Title: proA (Gamma-glutamyl phosphate reductase), Escherichia coli

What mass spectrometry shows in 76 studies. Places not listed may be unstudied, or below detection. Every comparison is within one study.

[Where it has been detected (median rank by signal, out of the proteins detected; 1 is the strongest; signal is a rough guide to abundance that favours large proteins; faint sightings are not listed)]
- cultured cells (Escherichia coli with Escherichia virus T7): no. 450 of 2700 (1 study)
- cultured cells (Escherichia coli with Piromyces finnis): no. 410 of 1600 (1 study)
- cultured cells: no. 460 of 1700 (64 studies, middle half 380 to 580)
- cultured cells (Escherichia coli with Eggerthella lenta): no. 430 of 1300 (1 study)
- adhered cells: no. 450 of 1000 (1 study)
- biofilm: no. 660 of 2100 (2 studies, 500 to 820)
- cultured cells (Escherichia coli with Escherichia phage hildybeyeler): no. 710 of 2400 (1 study)
- biofilm (Proteus mirabilis with Escherichia coli): no. 1700 of 5300 (1 study)
- biofilm (Proteus mirabilis with Escherichia coli with Enterococcus faecalis): no. 1900 of 5700 (1 study)
- SNU-C5 cells (Homo sapiens with Escherichia coli): no. 5700 of 9100 (1 study)

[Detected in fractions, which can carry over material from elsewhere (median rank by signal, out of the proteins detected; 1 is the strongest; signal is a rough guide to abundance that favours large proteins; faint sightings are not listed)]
- cultured cells, soluble high molecular weight fraction: no. 320 of 1800 (1 study)
- culture medium (Escherichia phage lambda with Escherichia coli): no. 320 of 1500 (1 study)
- cultured cells, insoluble fraction: no. 430 of 2200 (1 study)
- cultured cells, soluble fraction: no. 440 of 2100 (1 study)

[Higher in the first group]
- EPEC-0 infection (2 h) vs uninfected, in human SNU-C5 colorectal cancer cells: 3.3-fold (n=2)
- EPEC-1 infection (2 h) vs uninfected, in human SNU-C5 colorectal cancer cells: 15-fold (n=2)
- EPEC-2 infection (2 h) vs uninfected, in human SNU-C5 colorectal cancer cells: 12-fold (n=2)
- EPEC-1 TirAA infection (2 h) vs uninfected, in human SNU-C5 colorectal cancer cells: 17-fold (n=2)

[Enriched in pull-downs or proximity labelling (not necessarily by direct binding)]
- probe A-PM-P2 50 µM vs DMSO, in probe-labelled Escherichia coli K-12 cells, avidin pull-down: 2.8-fold (n=4)

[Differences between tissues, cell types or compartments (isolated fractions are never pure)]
- Tris/Triton X-100-soluble fraction vs Tris-soluble fraction, in Escherichia coli K-12 MG1655 cells grown in LB to early stationary phase: quantified only in Tris-soluble (n=3)
- outer membrane vesicles vs parent whole bacteria, in Escherichia coli cultured cells: 30-fold lower (n=3)